**Temperature effect on anionic metabolites in the Antarctic sea-ice diatom Nitzschia lecointei at salinity 32**

Axenic Nitzschia lecointei, a diatom from Antarctic sea ice, was cultured at -1 °C or 4 °C in medium of salinity 32. Filtered cells were extracted, and polar metabolites were measured by targeted HILIC LC-MS in negative ion mode. UDP-glucose is the precursor of chrysolaminarin, the storage glucan of diatoms.

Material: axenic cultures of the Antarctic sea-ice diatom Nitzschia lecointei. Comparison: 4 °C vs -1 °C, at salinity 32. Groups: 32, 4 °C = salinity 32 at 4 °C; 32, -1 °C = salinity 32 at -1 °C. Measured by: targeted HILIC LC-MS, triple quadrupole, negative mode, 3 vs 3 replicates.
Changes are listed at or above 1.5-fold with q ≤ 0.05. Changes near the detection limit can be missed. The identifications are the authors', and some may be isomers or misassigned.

Of 22 compounds tested, none was higher and 7 lower in “32, 4 °C” than in “32, -1 °C”.

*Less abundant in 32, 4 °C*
UDP-glucose: 3.8-fold, 3/3 agree, q=0.01; Fructose 6-phosphate: 2.5-fold, 3/3 agree, q=0.0002; Glucose 6-phosphate: 2.2-fold, 3/3 agree, q=0.02; NAD+: 2.2-fold, 3/3 agree, q=0.0004; UDP-glucosamine: 2-fold, 3/3 agree, q=0.0004; FAD: 1.7-fold, 3/3 agree, q=0.005; Cysteic acid: 1.5-fold, 3/3 agree, q=0.04.

The glycolytic intermediates glucose 6-phosphate and fructose 6-phosphate and the nucleotide sugars UDP-glucose and UDP-glucosamine were all lower at 4 °C. The cofactors NAD+ and FAD and cysteic acid also fell. This points to larger pools of sugar-phosphate and nucleotide-sugar intermediates in the colder cultures.